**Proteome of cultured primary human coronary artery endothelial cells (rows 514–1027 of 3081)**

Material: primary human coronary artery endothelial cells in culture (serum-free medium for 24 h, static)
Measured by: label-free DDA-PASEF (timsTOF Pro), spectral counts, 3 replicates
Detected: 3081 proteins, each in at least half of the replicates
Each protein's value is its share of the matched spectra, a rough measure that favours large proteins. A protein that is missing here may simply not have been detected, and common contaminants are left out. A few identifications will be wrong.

rank,gene,protein_name,amount (ppm)
514,ILVBL,2-hydroxyacyl-CoA lyase 2,550
515,XPO1,Exportin-1,550
516,ACTC1,"Actin, alpha cardiac muscle 1",550
517,DNAJB4,DnaJ homolog subfamily B member 4,540
518,ERP29,Endoplasmic reticulum resident protein 29,540
519,DBN1,Drebrin,540
520,UBE2L3,Ubiquitin-conjugating enzyme E2 L3,540
521,TMED10,Transmembrane emp24 domain-containing protein 10,540
522,GBA1,Lysosomal acid glucosylceramidase,540
523,RHOA,Transforming protein RhoA,540
524,VAPA,Vesicle-associated membrane protein-associated protein A,540
525,DNM1L,Dynamin-1-like protein,540
526,CNN2,Calponin-2,530
527,MYL6,Myosin light polypeptide 6,530
528,IDH2,"Isocitrate dehydrogenase [NADP], mitochondrial",530
529,TPM2,Tropomyosin beta chain,530
530,PRDX2,Peroxiredoxin-2,530
531,NUDC,Nuclear migration protein nudC,530
532,EIF3E,Eukaryotic translation initiation factor 3 subunit E,530
533,SQOR,"Sulfide:quinone oxidoreductase, mitochondrial",530
534,TWF1,Twinfilin-1,530
535,S100A13,Protein S100-A13,530
536,SPARC,SPARC,530
537,PDLIM7,PDZ and LIM domain protein 7,530
538,RPS7,Small ribosomal subunit protein eS7,520
539,DHX15,ATP-dependent RNA helicase DHX15,520
540,RPS27A,Ubiquitin-ribosomal protein eS31 fusion protein,520
541,PPP2R2A,Serine/threonine-protein phosphatase 2A 55 kDa regulatory subunit B alpha isoform,520
542,PSMB5,Proteasome subunit beta type-5,520
543,PEBP1,Phosphatidylethanolamine-binding protein 1,520
544,LUZP1,Leucine zipper protein 1,510
545,GNPDA1,Glucosamine-6-phosphate deaminase 1,510
546,TRIOBP,TRIO and F-actin-binding protein,510
547,ALDH18A1,Delta-1-pyrroline-5-carboxylate synthase,510
548,RAB14,Ras-related protein Rab-14,510
549,ASPH,Aspartyl/asparaginyl beta-hydroxylase,510
550,PPA1,Inorganic pyrophosphatase,510
551,HP1BP3,Heterochromatin protein 1-binding protein 3,510
552,PTPN1,Tyrosine-protein phosphatase non-receptor type 1,510
553,ATP2B4,Plasma membrane calcium-transporting ATPase 4,510
554,HSD17B10,3-hydroxyacyl-CoA dehydrogenase type-2,510
555,PRKAR2A,cAMP-dependent protein kinase type II-alpha regulatory subunit,510
556,GSPT1,Eukaryotic peptide chain release factor GTP-binding subunit ERF3A,510
557,DARS1,"Aspartate--tRNA ligase, cytoplasmic",510
558,CAV1,Caveolin-1,510
559,RBM14,RNA-binding protein 14,510
560,CNPY2,Protein canopy homolog 2,510
561,IFI16,Gamma-interferon-inducible protein 16,510
562,UQCRC2,"Cytochrome b-c1 complex subunit 2, mitochondrial",510
563,EIF2S1,Eukaryotic translation initiation factor 2 subunit 1,510
564,ALDH7A1,Alpha-aminoadipic semialdehyde dehydrogenase,510
565,OAT,"Ornithine aminotransferase, mitochondrial",510
566,PRKAR1A,cAMP-dependent protein kinase type I-alpha regulatory subunit,510
567,RASIP1,Ras-interacting protein 1,510
568,OLA1,Obg-like ATPase 1,510
569,PHB1,Prohibitin 1,510
570,ALCAM,CD166 antigen,500
571,P3H1,Prolyl 3-hydroxylase 1,500
572,HNRNPUL1,Heterogeneous nuclear ribonucleoprotein U-like protein 1,500
573,ARRB1,Beta-arrestin-1,500
574,RBMX,"RNA-binding motif protein, X chromosome",500
575,AP2M1,AP-2 complex subunit mu,500
576,YWHAB,14-3-3 protein beta/alpha,500
577,S100A10,Protein S100-A10,500
578,SEPTIN2,Septin-2,500
579,RBBP4,Histone-binding protein RBBP4,500
580,RPL7,Large ribosomal subunit protein uL30,500
581,TBCA,Tubulin-specific chaperone A,500
582,UQCRC1,"Cytochrome b-c1 complex subunit 1, mitochondrial",500
583,STOML2,"Stomatin-like protein 2, mitochondrial",500
584,STRN,Striatin,490
585,SCARB2,Lysosome membrane protein 2,490
586,GPX1,Glutathione peroxidase 1,490
587,CNP,"2',3'-cyclic-nucleotide 3'-phosphodiesterase",490
588,NAGK,N-acetyl-D-glucosamine kinase,490
589,PLOD3,Multifunctional procollagen lysine hydroxylase and glycosyltransferase LH3,490
590,ALDH3A2,Aldehyde dehydrogenase family 3 member A2,490
591,DNAJC8,DnaJ homolog subfamily C member 8,480
592,RPS10,Small ribosomal subunit protein eS10,480
593,CSNK2A1,Casein kinase II subunit alpha,480
594,ARHGDIA,Rho GDP-dissociation inhibitor 1,480
595,PRDX5,"Peroxiredoxin-5, mitochondrial",480
596,RCC2,Protein RCC2,480
597,PSME1,Proteasome activator complex subunit 1,480
598,PSMB1,Proteasome subunit beta type-1,480
599,RPL5,Large ribosomal subunit protein uL18,480
600,COPE,Coatomer subunit epsilon,480
601,SRP68,Signal recognition particle subunit SRP68,480
602,VCAN,Versican core protein,480
603,DNAJA1,DnaJ homolog subfamily A member 1,480
604,IDH3A,"Isocitrate dehydrogenase [NAD] subunit alpha, mitochondrial",480
605,STOM,Stomatin,480
606,RECQL,ATP-dependent DNA helicase Q1,480
607,MMRN2,Multimerin-2,470
608,EEF1D,Elongation factor 1-delta,470
609,PPP2CB,Serine/threonine-protein phosphatase 2A catalytic subunit beta isoform,470
610,NAA15,"N-alpha-acetyltransferase 15, NatA auxiliary subunit",470
611,ILF2,Interleukin enhancer-binding factor 2,470
612,PITPNB,Phosphatidylinositol transfer protein beta isoform,470
613,AGPS,"Alkyldihydroxyacetonephosphate synthase, peroxisomal",470
614,MOGS,Mannosyl-oligosaccharide glucosidase,470
615,ACO1,Cytoplasmic aconitate hydratase,470
616,EPB41L3,Band 4.1-like protein 3,470
617,KCTD12,BTB/POZ domain-containing protein KCTD12,470
618,CD2AP,CD2-associated protein,470
619,ANXA4,Annexin A4,470
620,DBI,Acyl-CoA-binding protein,470
621,H1-5,Histone H1.5,470
622,LGALS1,Galectin-1,470
623,EIF3H,Eukaryotic translation initiation factor 3 subunit H,470
624,NRP1,Neuropilin-1,470
625,C1QBP,"Complement component 1 Q subcomponent-binding protein, mitochondrial",470
626,FERMT2,Fermitin family homolog 2,470
627,HNRNPA0,Heterogeneous nuclear ribonucleoprotein A0,470
628,EIF3I,Eukaryotic translation initiation factor 3 subunit I,470
629,OTUB1,Ubiquitin thioesterase OTUB1,470
630,HSD17B12,Very-long-chain 3-oxoacyl-CoA reductase,470
631,COPS6,COP9 signalosome complex subunit 6,470
632,LAMA4,Laminin subunit alpha-4,470
633,SORBS2,Sorbin and SH3 domain-containing protein 2,460
634,GLB1,Beta-galactosidase,460
635,DSTN,Destrin,460
636,ELAVL1,ELAV-like protein 1,460
637,ACAA2,"3-ketoacyl-CoA thiolase, mitochondrial",460
638,EIF6,Eukaryotic translation initiation factor 6,460
639,USP14,Ubiquitin carboxyl-terminal hydrolase 14,460
640,PSMD14,26S proteasome non-ATPase regulatory subunit 14,460
641,HCLS1,Hematopoietic lineage cell-specific protein,460
642,OGDH,2-oxoglutarate dehydrogenase complex component E1,460
643,GRPEL1,"GrpE protein homolog 1, mitochondrial",460
644,DYNC1LI1,Cytoplasmic dynein 1 light intermediate chain 1,450
645,DNAJC7,DnaJ homolog subfamily C member 7,450
646,LPP,Lipoma-preferred partner,450
647,ALYREF,THO complex subunit 4,450
648,BSG,Basigin,450
649,PHB2,Prohibitin-2,450
650,GSS,Glutathione synthetase,450
651,RANBP2,E3 SUMO-protein ligase RanBP2,450
652,TRAP1,"Heat shock protein 75 kDa, mitochondrial",450
653,ITGA6,Integrin alpha-6,450
654,IARS2,"Isoleucine--tRNA ligase, mitochondrial",450
655,RALA,Ras-related protein Ral-A,450
656,SAR1A,Small COPII coat GTPase SAR1A,450
657,HUWE1,E3 ubiquitin-protein ligase HUWE1,450
658,DAB2,Disabled homolog 2,440
659,EIF4B,Eukaryotic translation initiation factor 4B,440
660,S100A11,Protein S100-A11,440
661,RPS6,Small ribosomal subunit protein eS6,440
662,RPS8,Small ribosomal subunit protein eS8,440
663,COL18A1,Collagen alpha-1(XVIII) chain,440
664,PRCP,Lysosomal Pro-X carboxypeptidase,440
665,ARF1,ADP-ribosylation factor 1,440
666,STMN1,Stathmin,440
667,ADH5,Alcohol dehydrogenase class-3,440
668,EIF2A,Eukaryotic translation initiation factor 2A,440
669,MAPK3,Mitogen-activated protein kinase 3,440
670,GLO1,Lactoylglutathione lyase,440
671,RSU1,Ras suppressor protein 1,430
672,SYNPO,Synaptopodin,430
673,ANXA11,Annexin A11,430
674,TOMM70,Mitochondrial import receptor subunit TOM70,430
675,ATL3,Atlastin-3,430
676,TPM3,Tropomyosin alpha-3 chain,430
677,BST1,ADP-ribosyl cyclase/cyclic ADP-ribose hydrolase 2,430
678,FLII,Protein flightless-1 homolog,430
679,LRRC47,Leucine-rich repeat-containing protein 47,430
680,AK1,Adenylate kinase isoenzyme 1,430
681,PDLIM4,PDZ and LIM domain protein 4,430
682,LIMA1,LIM domain and actin-binding protein 1,430
683,NOP56,Nucleolar protein 56,430
684,DDT,D-dopachrome decarboxylase,430
685,RCN3,Reticulocalbin-3,430
686,RAD23B,UV excision repair protein RAD23 homolog B,430
687,RPS19,Small ribosomal subunit protein eS19,430
688,ATP5PO,"ATP synthase peripheral stalk subunit OSCP, mitochondrial",430
689,PSMB3,Proteasome subunit beta type-3,430
690,ANP32A,Acidic leucine-rich nuclear phosphoprotein 32 family member A,430
691,SEC13,Protein SEC13 homolog,430
692,CAPRIN1,Caprin-1,430
693,BZW1,eIF5-mimic protein 2,430
694,SLK,STE20-like serine/threonine-protein kinase,420
695,TMPO,"Lamina-associated polypeptide 2, isoform alpha",420
696,ACOT7,Cytosolic acyl coenzyme A thioester hydrolase,420
697,TIMM44,Mitochondrial import inner membrane translocase subunit TIM44,420
698,UGP2,UTP--glucose-1-phosphate uridylyltransferase,420
699,CRK,Adapter molecule crk,420
700,FKBP3,Peptidyl-prolyl cis-trans isomerase FKBP3,420
701,TUBB4B,Tubulin beta-4B chain,420
702,PSMA3,Proteasome subunit alpha type-3,420
703,DECR1,"2,4-dienoyl-CoA reductase [(3E)-enoyl-CoA-producing], mitochondrial",420
704,PTX3,Pentraxin-related protein PTX3,420
705,CUL4B,Cullin-4B,420
706,MMP14,Matrix metalloproteinase-14,410
707,MYO6,Unconventional myosin-VI,410
708,CBR1,Carbonyl reductase [NADPH] 1,410
709,GNB2,Guanine nucleotide-binding protein G(I)/G(S)/G(T) subunit beta-2,410
710,GLOD4,Glyoxalase domain-containing protein 4,410
711,BCLAF1,Bcl-2-associated transcription factor 1,410
712,SLC3A2,Amino acid transporter heavy chain SLC3A2,410
713,RPL15,Large ribosomal subunit protein eL15,410
714,GOT1,"Aspartate aminotransferase, cytoplasmic",410
715,VASP,Vasodilator-stimulated phosphoprotein,410
716,PSME2,Proteasome activator complex subunit 2,410
717,GLRX3,Glutaredoxin-3,410
718,RPL18A,Large ribosomal subunit protein eL20,410
719,RPS11,Small ribosomal subunit protein uS17,410
720,NID1,Nidogen-1,410
721,ADAM10,Disintegrin and metalloproteinase domain-containing protein 10,410
722,OXCT1,"Succinyl-CoA:3-ketoacid coenzyme A transferase 1, mitochondrial",410
723,ECPAS,Proteasome adapter and scaffold protein ECM29,410
724,CAD,Multifunctional protein CAD,410
725,TTLL12,Tubulin--tyrosine ligase-like protein 12,400
726,PRXL2A,Peroxiredoxin-like 2A,400
727,ATP1B3,Sodium/potassium-transporting ATPase subunit beta-3,400
728,HMOX2,Heme oxygenase 2,400
729,HEXB,Beta-hexosaminidase subunit beta,400
730,PML,Protein PML,400
731,PRDX3,"Thioredoxin-dependent peroxide reductase, mitochondrial",400
732,USO1,General vesicular transport factor p115,400
733,HEBP1,Heme-binding protein 1,400
734,LETM1,Mitochondrial proton/calcium exchanger protein,400
735,MTHFD1L,"Monofunctional C1-tetrahydrofolate synthase, mitochondrial",400
736,GSTP1,Glutathione S-transferase P,400
737,FXR1,RNA-binding protein FXR1,400
738,SNCA,Alpha-synuclein,400
739,PXN,Paxillin,400
740,TPD52L2,Tumor protein D54,400
741,ERAP1,Endoplasmic reticulum aminopeptidase 1,400
742,DYNC1I2,Cytoplasmic dynein 1 intermediate chain 2,400
743,MARCKS,Myristoylated alanine-rich C-kinase substrate,400
744,CPD,Carboxypeptidase D,400
745,ACOX1,Peroxisomal acyl-coenzyme A oxidase 1,390
746,SULT1B1,Sulfotransferase 1B1,390
747,EIF3M,Eukaryotic translation initiation factor 3 subunit M,390
748,RPL10A,Large ribosomal subunit protein uL1,390
749,PNPO,Pyridoxine-5'-phosphate oxidase,390
750,GDF15,Growth/differentiation factor 15,390
751,SH3GLB1,Endophilin-B1,390
752,CHP1,Calcineurin B homologous protein 1,390
753,P4HA2,Prolyl 4-hydroxylase subunit alpha-2,390
754,STK24,Serine/threonine-protein kinase 24,390
755,RPL26,Large ribosomal subunit protein uL24,390
756,DLST,"Dihydrolipoyllysine-residue succinyltransferase component of 2-oxoglutarate dehydrogenase complex, mitochondrial",390
757,IGF2BP1,Insulin-like growth factor 2 mRNA-binding protein 1,390
758,DDX46,Probable ATP-dependent RNA helicase DDX46,390
759,BAG3,BAG family molecular chaperone regulator 3,390
760,PSMA5,Proteasome subunit alpha type-5,390
761,SNRPB,Small nuclear ribonucleoprotein-associated proteins B and B',390
762,HNRNPH3,Heterogeneous nuclear ribonucleoprotein H3,390
763,PITPNA,Phosphatidylinositol transfer protein alpha isoform,390
764,APRT,Adenine phosphoribosyltransferase,390
765,NCEH1,Neutral cholesterol ester hydrolase 1,390
766,PPP5C,Serine/threonine-protein phosphatase 5,390
767,BCAP31,B-cell receptor-associated protein 31,390
768,S100A16,Protein S100-A16,390
769,SUMF2,Inactive C-alpha-formylglycine-generating enzyme 2,390
770,RAB1A,Ras-related protein Rab-1A,390
771,NCKAP1,Nck-associated protein 1,390
772,PAFAH1B2,Platelet-activating factor acetylhydrolase IB subunit alpha2,390
773,RBM4,RNA-binding protein 4,390
774,RAB7A,Ras-related protein Rab-7a,390
775,EIF3D,Eukaryotic translation initiation factor 3 subunit D,390
776,PMPCA,Mitochondrial-processing peptidase subunit alpha,390
777,CDC5L,Cell division cycle 5-like protein,380
778,ITGB3,Integrin beta-3,380
779,SNX2,Sorting nexin-2,380
780,U2AF2,Splicing factor U2AF 65 kDa subunit,380
781,SNX6,Sorting nexin-6,380
782,SH3BGRL,Adapter SH3BGRL,380
783,NAP1L4,Nucleosome assembly protein 1-like 4,380
784,RAB11B,Ras-related protein Rab-11B,380
785,RCC1,Regulator of chromosome condensation,380
786,ACADM,"Medium-chain specific acyl-CoA dehydrogenase, mitochondrial",380
787,EMD,Emerin,380
788,MDH1,"Malate dehydrogenase, cytoplasmic",380
789,CPSF6,Cleavage and polyadenylation specificity factor subunit 6,380
790,SOD1,Superoxide dismutase [Cu-Zn],380
791,SEC24C,Protein transport protein Sec24C,380
792,PSMD10,26S proteasome non-ATPase regulatory subunit 10,380
793,AKR7A2,Aflatoxin B1 aldehyde reductase member 2,380
794,COTL1,Coactosin-like protein,380
795,FLOT2,Flotillin-2,380
796,TRIP6,Thyroid receptor-interacting protein 6,380
797,GALK1,Galactokinase,380
798,BASP1,Brain acid soluble protein 1,380
799,SMS,Spermine synthase,380
800,MYH10,Myosin-10,370
801,RPS17,Small ribosomal subunit protein eS17,370
802,VDAC2,Non-selective voltage-gated ion channel VDAC2,370
803,PSMD5,26S proteasome non-ATPase regulatory subunit 5,370
804,AK3,"GTP:AMP phosphotransferase AK3, mitochondrial",370
805,PGLS,6-phosphogluconolactonase,370
806,RPS5,Small ribosomal subunit protein uS7,370
807,BLVRA,Biliverdin reductase A,370
808,H2BC12/H2BC5,Histone H2B type 1-K,370
809,LOXL2,Lysyl oxidase homolog 2,370
810,PSMB2,Proteasome subunit beta type-2,370
811,PDHA1,"Pyruvate dehydrogenase E1 component subunit alpha, somatic form, mitochondrial",370
812,RPS9,Small ribosomal subunit protein uS4,370
813,ATP5PB,"ATP synthase peripheral stalk subunit b, mitochondrial",370
814,MYO1D,Unconventional myosin-Id,370
815,CAVIN2,Caveolae-associated protein 2,370
816,RO60,RNA-binding protein RO60,370
817,API5,Apoptosis inhibitor 5,370
818,BLVRB,Flavin reductase (NADPH),370
819,STAT1,Signal transducer and activator of transcription 1-alpha/beta,370
820,EPHA2,Ephrin type-A receptor 2,370
821,TP53I3,Quinone oxidoreductase PIG3,360
822,FTH1,Ferritin heavy chain,360
823,ECI2,Enoyl-CoA delta isomerase 2,360
824,BANF1,Barrier-to-autointegration factor,360
825,TFAM,"Transcription factor A, mitochondrial",360
826,YES1,Tyrosine-protein kinase Yes,360
827,UQCRB,Cytochrome b-c1 complex subunit 7,360
828,SF3B5,Splicing factor 3B subunit 5,360
829,FUS,RNA-binding protein FUS,360
830,TARDBP,TAR DNA-binding protein 43,360
831,ERH,Enhancer of rudimentary homolog,360
832,ADSS2,Adenylosuccinate synthetase isozyme 2,360
833,HNRNPF,Heterogeneous nuclear ribonucleoprotein F,360
834,MTDH,Protein LYRIC,360
835,ARPC1A,Actin-related protein 2/3 complex subunit 1A,360
836,GPS1,COP9 signalosome complex subunit 1,360
837,CAPZA2,F-actin-capping protein subunit alpha-2,360
838,PDXK,Pyridoxal kinase,360
839,G3BP2,Ras GTPase-activating protein-binding protein 2,360
840,ERG,Transcriptional regulator ERG,360
841,NOP58,Nucleolar protein 58,360
842,EIF4G2,Eukaryotic translation initiation factor 4 gamma 2,360
843,RPL9,Large ribosomal subunit protein uL6,360
844,TPM1,Tropomyosin alpha-1 chain,350
845,NUDT21,Cleavage and polyadenylation specificity factor subunit 5,350
846,INF2,Inverted formin-2,350
847,NDUFA5,NADH dehydrogenase [ubiquinone] 1 alpha subcomplex subunit 5,350
848,P0DN76,,350
849,RPL13,Large ribosomal subunit protein eL13,350
850,ME2,"NAD-dependent malic enzyme, mitochondrial",350
851,NDUFS5,NADH dehydrogenase [ubiquinone] iron-sulfur protein 5,350
852,PRPF19,Pre-mRNA-processing factor 19,350
853,RAC1,Ras-related C3 botulinum toxin substrate 1,350
854,VPS4B,Vacuolar protein sorting-associated protein 4B,350
855,FARSA,Phenylalanine--tRNA ligase alpha subunit,350
856,SF3A2,Splicing factor 3A subunit 2,350
857,S100A6,Protein S100-A6,350
858,TSN,Translin,350
859,PON2,Serum paraoxonase/arylesterase 2,350
860,SET,Protein SET,350
861,PARP4,Protein mono-ADP-ribosyltransferase PARP4,350
862,EEF1B2,Elongation factor 1-beta,350
863,NUP93,Nuclear pore complex protein Nup93,350
864,RAB5C,Ras-related protein Rab-5C,350
865,NPLOC4,Nuclear protein localization protein 4 homolog,350
866,DNAJB11,DnaJ homolog subfamily B member 11,350
867,HSPE1,"10 kDa heat shock protein, mitochondrial",350
868,LIMS1,LIM and senescent cell antigen-like-containing domain protein 1,350
869,NASP,Nuclear autoantigenic sperm protein,350
870,SRSF3,Serine/arginine-rich splicing factor 3,350
871,NME1,Nucleoside diphosphate kinase A,350
872,ANP32B,Acidic leucine-rich nuclear phosphoprotein 32 family member B,350
873,PSMD4,26S proteasome non-ATPase regulatory subunit 4,350
874,SARNP,SAP domain-containing ribonucleoprotein,350
875,ELOC,Elongin-C,350
876,SNRPD2,Small nuclear ribonucleoprotein Sm D2,350
877,CTPS1,CTP synthase 1,350
878,PAPSS1,Bifunctional 3'-phosphoadenosine 5'-phosphosulfate synthase 1,350
879,CAPZA1,F-actin-capping protein subunit alpha-1,350
880,DNAJC3,DnaJ homolog subfamily C member 3,350
881,GRHPR,Glyoxylate reductase/hydroxypyruvate reductase,350
882,ITGB4,Integrin beta-4,350
883,DPP3,Dipeptidyl peptidase 3,350
884,NDUFA9,"NADH dehydrogenase [ubiquinone] 1 alpha subcomplex subunit 9, mitochondrial",350
885,PDIA5,Protein disulfide-isomerase A5,350
886,SLC25A24,Mitochondrial adenyl nucleotide antiporter SLC25A24,350
887,SH3GL1,Endophilin-A2,340
888,AHCYL1,S-adenosylhomocysteine hydrolase-like protein 1,340
889,CD44,CD44 antigen,340
890,PSME3,Proteasome activator complex subunit 3,340
891,A0A0B4J2D5,,340
892,ATP5F1C,"ATP synthase F(1) complex subunit gamma, mitochondrial",340
893,PSMB4,Proteasome subunit beta type-4,340
894,RPL30,Large ribosomal subunit protein eL30,340
895,CD59,CD59 glycoprotein,340
896,RTN4,Reticulon-4,340
897,NT5E,5'-nucleotidase,340
898,PCMT1,Protein-L-isoaspartate(D-aspartate) O-methyltransferase,340
899,DDX21,Nucleolar RNA helicase 2,340
900,GET3,ATPase GET3,340
901,HPRT1,Hypoxanthine-guanine phosphoribosyltransferase,340
902,ADAR,Double-stranded RNA-specific adenosine deaminase,340
903,RANBP1,Ran-specific GTPase-activating protein,340
904,NUDT5,ADP-sugar pyrophosphatase,340
905,RPL27,Large ribosomal subunit protein eL27,340
906,RAB2A,Ras-related protein Rab-2A,340
907,ABCE1,ATP-binding cassette sub-family E member 1,340
908,AP1M1,AP-1 complex subunit mu-1,340
909,MACROH2A1,Core histone macro-H2A.1,340
910,TFRC,Transferrin receptor protein 1,340
911,HNRNPLL,Heterogeneous nuclear ribonucleoprotein L-like,340
912,GMPS,GMP synthase [glutamine-hydrolyzing],340
913,UAP1,UDP-N-acetylhexosamine pyrophosphorylase,330
914,STAU1,Double-stranded RNA-binding protein Staufen homolog 1,330
915,VBP1,Prefoldin subunit 3,330
916,RPS13,Small ribosomal subunit protein uS15,330
917,PPP1R7,Protein phosphatase 1 regulatory subunit 7,330
918,RPS20,Small ribosomal subunit protein uS10,330
919,HMGB2,High mobility group protein B2,330
920,RSL1D1,Ribosomal L1 domain-containing protein 1,330
921,PDHB,"Pyruvate dehydrogenase E1 component subunit beta, mitochondrial",330
922,CMPK1,UMP-CMP kinase,330
923,SSR4,Translocon-associated protein subunit delta,330
924,TSG101,Tumor susceptibility gene 101 protein,330
925,VDAC3,Non-selective voltage-gated ion channel VDAC3,330
926,NARS1,"Asparagine--tRNA ligase, cytoplasmic",330
927,RPL22,Large ribosomal subunit protein eL22,330
928,RPL27A,Large ribosomal subunit protein uL15,330
929,TPP2,Tripeptidyl-peptidase 2,330
930,DDX6,Probable ATP-dependent RNA helicase DDX6,330
931,ADK,Adenosine kinase,330
932,UNC45A,Protein unc-45 homolog A,330
933,DDAH1,"N(G),N(G)-dimethylarginine dimethylaminohydrolase 1",320
934,OSTF1,Osteoclast-stimulating factor 1,320
935,IKBIP,Inhibitor of nuclear factor kappa-B kinase-interacting protein,320
936,ABI3,ABI gene family member 3,320
937,PSMD8,26S proteasome non-ATPase regulatory subunit 8,320
938,PDCD5,Programmed cell death protein 5,320
939,PTPN11,Tyrosine-protein phosphatase non-receptor type 11,320
940,HNRNPDL,Heterogeneous nuclear ribonucleoprotein D-like,320
941,PSIP1,PC4 and SFRS1-interacting protein,320
942,AHSA1,Activator of 90 kDa heat shock protein ATPase homolog 1,320
943,ERO1A,ERO1-like protein alpha,320
944,SPAG9,C-Jun-amino-terminal kinase-interacting protein 4,320
945,TXNRD2,"Thioredoxin reductase 2, mitochondrial",320
946,HDGF,Hepatoma-derived growth factor,320
947,SUGT1,Protein SGT1 homolog,320
948,AP2A2,AP-2 complex subunit alpha-2,320
949,CD109,CD109 antigen,320
950,SF3A3,Splicing factor 3A subunit 3,320
951,EIF2S2,Eukaryotic translation initiation factor 2 subunit 2,310
952,MCTS1,Malignant T-cell-amplified sequence 1,310
953,MCM3,DNA replication licensing factor MCM3,310
954,PBXIP1,Pre-B-cell leukemia transcription factor-interacting protein 1,310
955,PSMB6,Proteasome subunit beta type-6,310
956,COPS2,COP9 signalosome complex subunit 2,310
957,MTAP,S-methyl-5'-thioadenosine phosphorylase,310
958,AK2,"Adenylate kinase 2, mitochondrial",310
959,RPS18,Small ribosomal subunit protein uS13,310
960,ACP1,Low molecular weight phosphotyrosine protein phosphatase,310
961,UBQLN2,Ubiquilin-2,310
962,CBX5,Chromobox protein homolog 5,310
963,HNRNPAB,Heterogeneous nuclear ribonucleoprotein A/B,310
964,EIF3G,Eukaryotic translation initiation factor 3 subunit G,310
965,EFHD2,EF-hand domain-containing protein D2,310
966,UCHL3,Ubiquitin carboxyl-terminal hydrolase isozyme L3,310
967,OCIAD2,OCIA domain-containing protein 2,310
968,CCDC124,Coiled-coil domain-containing protein 124,310
969,TXN,Thioredoxin,310
970,TMX1,Thioredoxin-related transmembrane protein 1,310
971,TOMM34,Mitochondrial import receptor subunit TOM34,310
972,OCIAD1,OCIA domain-containing protein 1,310
973,DDX19A,ATP-dependent RNA helicase DDX19A,310
974,UBA2,SUMO-activating enzyme subunit 2,310
975,LNPEP,Leucyl-cystinyl aminopeptidase,310
976,CRKL,Crk-like protein,310
977,SUCLG1,"Succinate--CoA ligase [ADP/GDP-forming] subunit alpha, mitochondrial",310
978,ABCF1,ATP-binding cassette sub-family F member 1,310
979,TOMM40,Mitochondrial import receptor subunit TOM40 homolog,310
980,SART1,U4/U6.U5 tri-snRNP-associated protein 1,310
981,DDX42,ATP-dependent RNA helicase DDX42,310
982,METAP1,Methionine aminopeptidase 1,310
983,TMED9,Transmembrane emp24 domain-containing protein 9,310
984,PPP1R18,Phostensin,310
985,NHERF2,Na(+)/H(+) exchange regulatory cofactor NHE-RF2,310
986,TOR1AIP1,Torsin-1A-interacting protein 1,310
987,SGTA,Small glutamine-rich tetratricopeptide repeat-containing protein alpha,310
988,PUF60,Poly(U)-binding-splicing factor PUF60,310
989,FSTL1,Follistatin-related protein 1,310
990,SEC24D,Protein transport protein Sec24D,310
991,PCBP2,Poly(rC)-binding protein 2,310
992,IPO4,Importin-4,300
993,EMC1,ER membrane protein complex subunit 1,300
994,HOMER3,Homer protein homolog 3,300
995,UBE2N,Ubiquitin-conjugating enzyme E2 N,300
996,TOM1,Target of Myb1 membrane trafficking protein,300
997,COX4I1,"Cytochrome c oxidase subunit 4 isoform 1, mitochondrial",300
998,SORD,Sorbitol dehydrogenase,300
999,ANXA7,Annexin A7,300
1000,RAB1B,Ras-related protein Rab-1B,300
1001,CNBP,CCHC-type zinc finger nucleic acid binding protein,300
1002,SNRPA1,U2 small nuclear ribonucleoprotein A',300
1003,SAE1,SUMO-activating enzyme subunit 1,300
1004,PRSS23,Serine protease 23,300
1005,DDAH2,Putative hydrolase DDAH2,300
1006,COPZ1,Coatomer subunit zeta-1,300
1007,SRM,Spermidine synthase,300
1008,NLN,"Neurolysin, mitochondrial",300
1009,SCFD1,Sec1 family domain-containing protein 1,300
1010,NDUFS3,"NADH dehydrogenase [ubiquinone] iron-sulfur protein 3, mitochondrial",300
1011,SEC61A1,Protein transport protein Sec61 subunit alpha isoform 1,300
1012,NUMA1,Nuclear mitotic apparatus protein 1,300
1013,SCRN1,Secernin-1,290
1014,AIMP1,Aminoacyl tRNA synthase complex-interacting multifunctional protein 1,290
1015,PSPC1,Paraspeckle component 1,290
1016,PFDN5,Prefoldin subunit 5,290
1017,PNPT1,"Polyribonucleotide nucleotidyltransferase 1, mitochondrial",290
1018,TBCD,Tubulin-specific chaperone D,290
1019,HEBP2,Heme-binding protein 2,290
1020,HPCAL1,Hippocalcin-like protein 1,290
1021,HCFC1,Host cell factor 1,290
1022,PABPC4,Polyadenylate-binding protein 4,290
1023,RPL18,Large ribosomal subunit protein eL18,290
1024,SNW1,SNW domain-containing protein 1,290
1025,SEPTIN10,Septin-10,290
1026,RPL23A,Large ribosomal subunit protein uL23,290
1027,HMGA1,High mobility group protein HMG-I/HMG-Y,290